## rpl1601, Large ribosomal subunit protein uL13B, Schizosaccharomyces pombe

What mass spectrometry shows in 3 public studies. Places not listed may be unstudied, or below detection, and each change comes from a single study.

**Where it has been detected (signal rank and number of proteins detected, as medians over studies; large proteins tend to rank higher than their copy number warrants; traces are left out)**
- cultured cells: no. 440 of 2400 (2 studies, 100 to 790)

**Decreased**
- phosphate-free medium for 8 h vs before starvation, in Schizosaccharomyces pombe whole-cell lysates: 2.5-fold
- phosphate-free medium for 12 h vs before starvation, in Schizosaccharomyces pombe whole-cell lysates: 3.4-fold
- phosphate-free medium for 24 h vs before starvation, in Schizosaccharomyces pombe whole-cell lysates: 5.4-fold